Serine/arginine-rich splicing factor RS2Z32 (RS2Z32), Arabidopsis thaliana

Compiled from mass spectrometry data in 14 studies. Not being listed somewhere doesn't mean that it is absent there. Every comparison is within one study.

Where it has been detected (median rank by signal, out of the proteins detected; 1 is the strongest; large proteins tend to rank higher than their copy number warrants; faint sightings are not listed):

embryo  rank 530 of 1900 (1 study)
mature pollen  rank 930 of 3700 (1 study)
seedling  rank 2200 of 6300 (3 studies, 1900 to 3400)
cell suspension culture  rank 2500 of 4800 (1 study)
seed  rank 4800 of 7800 (1 study)

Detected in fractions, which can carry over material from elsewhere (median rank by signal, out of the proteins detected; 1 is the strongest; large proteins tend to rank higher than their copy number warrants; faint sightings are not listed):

cultured cells, clathrin-coated vesicles  rank 960 of 3400 (1 study)

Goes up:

phosphate vs phosphate-starved, in Arabidopsis thaliana suspension cell cultures: 1.6x (n=4)
pNHP1 line vs wild type, in leaves of 28-day-old Arabidopsis thaliana plants: 2.3x (n=3)
pNHP2 line vs wild type, in leaves of 28-day-old Arabidopsis thaliana plants: 2.3x (n=3)
proUBQ10::sfGFP-MfnG (OMY-producing) vs wild type, in shoots of 14-day-old Arabidopsis thaliana seedlings grown on MS Gelzan plates: 2.5x (n=3)

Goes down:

imbibed (48 h) vs after-ripened seeds, monosomal fraction, in seeds of Arabidopsis thaliana accession Col-0: quantified only in Col AR mono (n=3)
nitrogen starvation vs control with nitrogen, in Arabidopsis thaliana Col-0 plants: 2.5x (n=4)
nitrogen starvation vs control with nitrogen, in atg8 nine-gene mutant, in Arabidopsis thaliana plants: 2.3x (n=4)

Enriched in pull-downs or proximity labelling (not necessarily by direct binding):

ACINUS-TurboID vs TurboID-YFP control, in streptavidin pull-downs from 10-day-old Arabidopsis thaliana seedlings: 5.7x (n=3)
PININ-TurboID vs TurboID-YFP control, in streptavidin pull-downs from 10-day-old Arabidopsis thaliana seedlings: 6.7x (n=3)
SR45-TurboID vs TurboID-YFP control, in streptavidin pull-downs from 10-day-old Arabidopsis thaliana seedlings: 5.7x (n=3)